Pseudobacteroides cellulosolvens secreted cellulosome fraction (peak I): microcrystalline cellulose versus cellobiose growth

Pseudobacteroides cellulosolvens is an anaerobic bacterium that breaks down cellulose using cellulosomes. These are secreted assemblies of glycoside hydrolases and other enzymes, bound through dockerin modules to cohesins on scaffoldin proteins. Cultures were grown on insoluble microcrystalline cellulose (Avicel) or on the soluble disaccharide cellobiose. The first high-molecular-weight gel filtration peak of concentrated stationary-phase supernatant was compared between them.

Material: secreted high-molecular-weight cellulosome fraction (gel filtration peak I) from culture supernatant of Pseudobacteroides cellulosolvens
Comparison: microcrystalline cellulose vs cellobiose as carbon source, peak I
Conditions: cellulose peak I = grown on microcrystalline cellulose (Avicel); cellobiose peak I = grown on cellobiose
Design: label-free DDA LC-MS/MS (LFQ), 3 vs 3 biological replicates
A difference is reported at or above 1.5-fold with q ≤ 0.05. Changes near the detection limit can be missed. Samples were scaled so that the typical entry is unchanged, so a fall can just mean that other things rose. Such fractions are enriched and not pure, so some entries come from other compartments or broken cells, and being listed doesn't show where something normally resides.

Of 1011 proteins compared, 71 were higher and 56 lower in “cellulose peak I” than in “cellobiose peak I”.

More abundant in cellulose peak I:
Bccel_1427 (Thermitase)	58-fold, q=0.007
aroQ (3-dehydroquinate dehydratase)	37-fold, q=0.01
Bccel_2492 (Mannan endo-1,4-beta-mannosidase, Cellulase)	33-fold, q=0.003
Bccel_2128 (Extracellular solute-binding protein family 1)	32-fold, q=0.01
Bccel_5276 (Mannan endo-1,4-beta-mannosidase)	27-fold, q=0.008
Bccel_2491 (Mannan endo-1,4-beta-mannosidase)	24-fold, q=0.005
Bccel_1688 (Long-chain-fatty-acid--CoA ligase)	19-fold, q=0.01
Bccel_5537 (Rhodanese-like protein)	19-fold, q=0.01
Bccel_4445 (Extracellular solute-binding protein family 1)	16-fold, q=0.01
Bccel_3562 (Dockerin domain-containing protein)	15-fold, q=0.005
Bccel_5861 (Uncharacterized protein)	11-fold, q=0.01
Bccel_4446 (Extracellular solute-binding protein family 1)	11-fold, q=0.05
Bccel_4443 (AB hydrolase-1 domain-containing protein)	11-fold, q=0.005
Bccel_2552 (BAAT/Acyl-CoA thioester hydrolase)	11-fold, q=0.02
Bccel_1402 (von Willebrand factor type A)	10-fold, q=0.005
Bccel_1393 (Cellulosome anchoring protein cohesin region)	10-fold, q=0.005
Bccel_3294 (Extracellular solute-binding protein family 1)	10-fold, q=0.03
Bccel_5586 (M6 family metalloprotease domain protein)	10-fold, q=0.02
Bccel_0816 (Dockerin domain-containing protein)	9.8-fold, q=0.005
Bccel_4009 (Glycoside hydrolase family 3 domain protein)	9.5-fold, q=0.005
Bccel_5172 (Regulator of chromosome condensation RCC1)	9.5-fold, q=0.01
Bccel_5171 (Dockerin domain-containing protein)	9.3-fold, q=0.01
Bccel_2732 (Cellulose 1,4-beta-cellobiosidase)	8.1-fold, q=0.03
Bccel_1250 (Mannan endo-1,4-beta-mannosidase)	7.6-fold, q=0.006
Bccel_2733 (Glucanase)	7.5-fold, q=0.008
Bccel_5626 (Spore coat protein CotH)	7.4-fold, q=0.01
Bccel_1798 (Dockerin domain-containing protein)	7.3-fold, q=0.02
Bccel_3479 (Prepilin-type N-terminal cleavage/methylation domain-containing protein)	7.2-fold, q=0.01
Bccel_2645 (EF-hand domain-containing protein)	7.1-fold, q=0.01
Bccel_0991 (Glycoside hydrolase family 5)	6.8-fold, q=0.01
Bccel_5387 (Peptidase M4 thermolysin)	6.7-fold, q=0.02
Bccel_1242 (Spore coat protein CotH)	6.2-fold, q=0.03
Bccel_4972 (Dockerin domain-containing protein)	5.6-fold, q=0.02
Bccel_5748 (Gp5/Type VI secretion system Vgr protein OB-fold domain-containing protein)	5.6-fold, q=0.01
Bccel_5402 (Thermitase)	5.4-fold, q=0.03
Bccel_2734 (Glycoside hydrolase family 9)	5.1-fold, q=0.04
Bccel_5797 (Uncharacterized protein)	4.9-fold, q=0.006
Bccel_4135 (RHS repeat-associated core domain containing protein-containing protein)	4.8-fold, q=0.04
Bccel_5216 (Cellulose 1,4-beta-cellobiosidase)	4.6-fold, q=0.02
Bccel_1227 (Spore coat protein CotH)	4.4-fold, q=0.05
Bccel_4897 (Proteinase inhibitor I42, chagasin)	4.4-fold, q=0.03
Bccel_3733 (Beta-xylanase)	4.4-fold, q=0.03
Bccel_4055 (Dockerin domain-containing protein)	4.4-fold, q=0.02
Bccel_2735 (Cellulose 1,4-beta-cellobiosidase)	4.3-fold, q=0.02
Bccel_5724 (Extracellular repeat protein, HAF family)	4.3-fold, q=0.02
Bccel_0526 (Transglutaminase domain-containing protein)	4.1-fold, q=0.02
Bccel_0895 (Cellulose 1,4-beta-cellobiosidase)	4.1-fold, q=0.02
Bccel_0465 (Glycoside hydrolase family 8)	3.7-fold, q=0.02
Bccel_0923 (Leucine rich repeat 5)	3.6-fold, q=0.02
Bccel_5738 (Uncharacterized protein)	3.5-fold, q=0.02
Bccel_5734 (Gp5/Type VI secretion system Vgr protein OB-fold domain-containing protein)	3.5-fold, q=0.01
Bccel_5400 (Cellulosome anchoring protein cohesin region)	3.4-fold, q=0.03
Bccel_1660 (Metallophosphoesterase)	3.2-fold, q=0.04
Bccel_4896 (Carboxylic ester hydrolase)	3.2-fold, q=0.04
Bccel_1820 (Leucine rich repeat 5)	3.2-fold, q=0.02
Bccel_1216 (Coagulation factor 5/8 type domain protein)	3.1-fold, q=0.01
Bccel_5217 (Dockerin domain-containing protein)	3-fold, q=0.03
Bccel_0513 (Gingipain R)	3-fold, q=0.02
Bccel_2133 (Beta-mannosidase)	2.9-fold, q=0.05
Bccel_0571 (Dockerin domain-containing protein)	2.9-fold, q=0.03
Bccel_1254 (Carbohydrate binding family 6)	2.9-fold, q=0.02
Bccel_0468 (Endo-1,3(4)-beta-glucanase)	2.9-fold, q=0.03
Bccel_3614 (Cellulose 1,4-beta-cellobiosidase)	2.9-fold, q=0.04
Bccel_5508 (Cellulase)	2.9-fold, q=0.05
Bccel_0502 (Calcineurin-like phosphoesterase superfamily domain containing protein)	2.8-fold, q=0.04
Bccel_3814 (Endo-1,4-beta-xylanase)	2.5-fold, q=0.05
Bccel_1985 (PKD domain containing protein)	2.4-fold, q=0.03
Bccel_4722 (Peptidase)	2.4-fold, q=0.04
Bccel_2557 (Glucanase)	2.4-fold, q=0.05
Bccel_2277 (Cellulosome anchoring protein cohesin region)	2.3-fold, q=0.04
Bccel_5750 (RHS repeat-associated core domain containing protein-containing protein)	2.3-fold, q=0.04

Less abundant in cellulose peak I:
rplL (50S ribosomal protein L7/L12)	43-fold, q=0.002
rpsU (30S ribosomal protein S21)	29-fold, q=0.005
argG (Argininosuccinate synthase)	16-fold, q=0.02
Bccel_0156 (Sporulation protein YtfJ)	14-fold, q=0.006
Bccel_2618 (Peptidase M23)	13-fold, q=0.02
rplD (50S ribosomal protein L4)	13-fold, q=0.006
rplB (50S ribosomal protein L2)	11-fold, q=0.01
rplC (50S ribosomal protein L3)	10-fold, q=0.01
rplT (50S ribosomal protein L20)	8.9-fold, q=0.005
adk (Adenylate kinase)	8.4-fold, q=0.01
rplJ (50S ribosomal protein L10)	8-fold, q=0.01
rpsO (30S ribosomal protein S15)	7.6-fold, q=0.03
Bccel_0128 (Pyruvate/ketoisovalerate oxidoreductase)	7.1-fold, q=0.05
rpsR (30S ribosomal protein S18)	7-fold, q=0.005
rplV (50S ribosomal protein L22)	6.6-fold, q=0.03
rpsQ (30S ribosomal protein S17)	6.5-fold, q=0.02
Bccel_0484 (Phospho-2-dehydro-3-deoxyheptonate aldolase)	6.2-fold, q=0.01
Bccel_1922 (Copper amine oxidase-like domain-containing protein)	6.1-fold, q=0.005
rplP (50S ribosomal protein L16)	6.1-fold, q=0.01
rpsI (30S ribosomal protein S9)	6.1-fold, q=0.02
rpsM (30S ribosomal protein S13)	5.8-fold, q=0.01
atpD (ATP synthase subunit beta)	5.7-fold, q=0.01
Bccel_4214 (4Fe4S-binding SPASM domain containing protein)	5.5-fold, q=0.04
ligA (DNA ligase)	5.4-fold, q=0.02
Bccel_3997 (Transcriptional repressor, LexA family)	5.3-fold, q=0.008
Bccel_4825 (NC domain protein)	5.3-fold, q=0.005
Bccel_5134 (Anti-sigma factor RsgI, N-terminal)	5.3-fold, q=0.04
rplS (50S ribosomal protein L19)	5-fold, q=0.01
rpsD (30S ribosomal protein S4)	4.6-fold, q=0.01
argB (Acetylglutamate kinase)	4.6-fold, q=0.03
rplN (50S ribosomal protein L14)	4.5-fold, q=0.01
Bccel_2282 (Ferredoxin)	4-fold, q=0.01
Bccel_2490 (Ribonucleoside-diphosphate reductase, adenosylcobalamin-dependent)	4-fold, q=0.02
Bccel_0982 (NADH dehydrogenase (Ubiquinone) 24 kDa subunit)	3.9-fold, q=0.05
pheS (Phenylalanine--tRNA ligase alpha subunit)	3.8-fold, q=0.01
rplK (50S ribosomal protein L11)	3.7-fold, q=0.05
Bccel_2337 (Aconitate hydratase)	3.7-fold, q=0.02
Bccel_0983 (Uncharacterized protein)	3.7-fold, q=0.03
rplA (50S ribosomal protein L1)	3.6-fold, q=0.02
rplE (50S ribosomal protein L5)	3.6-fold, q=0.02
Bccel_5208 (Copper amine oxidase-like domain-containing protein)	3.5-fold, q=0.05
rpsB (30S ribosomal protein S2)	3.5-fold, q=0.02
Bccel_0410 (Pyruvate carboxylase)	3.4-fold, q=0.05
rpsJ (30S ribosomal protein S10)	3.4-fold, q=0.05
clpX (ATP-dependent Clp protease ATP-binding subunit ClpX)	3.2-fold, q=0.04
pheT (Phenylalanine--tRNA ligase beta subunit)	3.2-fold, q=0.01
gyrB (DNA gyrase subunit B)	3.1-fold, q=0.02
Bccel_0987 (NADH dehydrogenase (Ubiquinone) 24 kDa subunit)	3-fold, q=0.05
rpsC (30S ribosomal protein S3)	3-fold, q=0.03
tsf (Elongation factor Ts)	2.9-fold, q=0.02
Bccel_0126 (3-methyl-2-oxobutanoate dehydrogenase (Ferredoxin))	2.7-fold, q=0.05
Bccel_5604 (UTP--glucose-1-phosphate uridylyltransferase)	2.7-fold, q=0.05
clpP (ATP-dependent Clp protease proteolytic subunit)	2.6-fold, q=0.04
Bccel_3515 (Homoserine dehydrogenase)	2.5-fold, q=0.04
tig (Trigger factor)	2.4-fold, q=0.05
tuf (Elongation factor Tu)	2.2-fold, q=0.04

Growth on cellulose raises mannan endo-1,4-beta-mannosidases, several extracellular solute-binding proteins of sugar uptake systems, dockerin-bearing enzymes, a cellobiosidase and a cohesin-bearing scaffoldin. Most of the proteins lower on cellulose are ribosomal proteins and other cytoplasmic enzymes. In a secreted fraction these probably reflect differences in cell lysis between cultures rather than regulation of their synthesis.